## Metabotropic glutamate receptor 5 (Grm5), Rattus norvegicus

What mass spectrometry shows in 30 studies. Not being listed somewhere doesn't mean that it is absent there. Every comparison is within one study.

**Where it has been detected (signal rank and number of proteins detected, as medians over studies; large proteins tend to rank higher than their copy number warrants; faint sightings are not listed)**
• lateral septum  no. 380 of 3800 (1 study)
• medial prefrontal cortex  no. 500 of 4500 (1 study)
• nucleus accumbens  no. 1300 of 5900 (2 studies, 1100 to 1600)
• cerebral cortex  no. 1100 of 3900 (1 study)
• medial amygdala  no. 1200 of 4500 (1 study)
• cortical neurons  no. 1400 of 4700 (1 study)
• frontal cortex  no. 1700 of 5800 (2 studies, 1300 to 2000)
• hippocampus  no. 1600 of 4600 (8 studies, middle half 760 to 2000)
• neocortex  no. 1400 of 3300 (1 study)
• brain  no. 1700 of 3500 (5 studies, 1100 to 3000)
• lung  no. 1600 of 2700 (1 study)
• spinal cord  no. 2400 of 5700 (4 studies, 1400 to 3700)
• kidney  no. 1700 of 2700 (1 study)

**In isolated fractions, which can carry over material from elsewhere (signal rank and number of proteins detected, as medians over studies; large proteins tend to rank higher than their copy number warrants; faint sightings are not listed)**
• cortical neurons, cell surface  no. 97 of 830 (1 study)
• hippocampus, synaptoneurosomes  no. 480 of 3800 (1 study)
• frontal cortex, synaptosomes  no. 920 of 6700 (1 study)
• striatum, membranes  no. 640 of 2400 (1 study)

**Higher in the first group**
• spinal cord injury vs sham-operated control — T10 spinal cord tissue of adult female rats — 4.9-fold (n=3)

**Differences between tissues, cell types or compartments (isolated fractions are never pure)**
• synaptic vesicle fraction vs synaptosome fraction — Rattus norvegicus brain — 3.7-fold lower (n=3)